Hephl1 Ferroxidase HEPHL1 in Mus musculus

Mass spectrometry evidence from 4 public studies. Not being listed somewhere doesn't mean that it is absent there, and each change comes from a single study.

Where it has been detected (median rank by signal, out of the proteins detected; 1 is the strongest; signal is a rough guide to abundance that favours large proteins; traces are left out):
• skin | no. 2000 of 5400 (2 studies, 1200 to 2900)

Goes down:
• zileuton vs vehicle gel, both with imiquimod, in back skin of adult mice: 1.7× (n=6)
• cligosiban vs vehicle gel, both with imiquimod, in back skin of adult mice: 2.3× (n=6)
• anti-IL-17RA antibody vs vehicle gel, both with imiquimod, in back skin of adult mice: 2.5× (n=6)

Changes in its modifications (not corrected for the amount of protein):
• S1140 phosphorylation (Q3V1H3): TrkC D240A;D242A knock-in vs wild type, in cortex of 4-6 week-old mice: 1.5× higher (n=4)